== Putative heat shock protein 70 (Hsp70) (C4B63_6g136) in Trypanosoma cruzi ==

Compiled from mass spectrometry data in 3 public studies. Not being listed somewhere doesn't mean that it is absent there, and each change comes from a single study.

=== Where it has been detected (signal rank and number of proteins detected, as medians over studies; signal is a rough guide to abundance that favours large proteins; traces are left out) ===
trypomastigotes | #22 of 2300 (1 study)

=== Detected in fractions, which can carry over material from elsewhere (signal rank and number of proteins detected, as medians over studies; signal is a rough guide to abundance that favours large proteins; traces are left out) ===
cultured cells, soluble fraction | #10 of 2000 (1 study)

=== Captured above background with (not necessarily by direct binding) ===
XRNA-GFP pull-down vs GFP alone — anti-GFP pull-downs from cytoplasmic lysates of Trypanosoma cruzi Dm28c epimastigotes — 2.9x (n=3)
XRNA-GFP pull-down vs GFP alone, both in heat-shocked cells — anti-GFP pull-downs from cytoplasmic lysates of Trypanosoma cruzi Dm28c epimastigotes — 2.8x (n=3)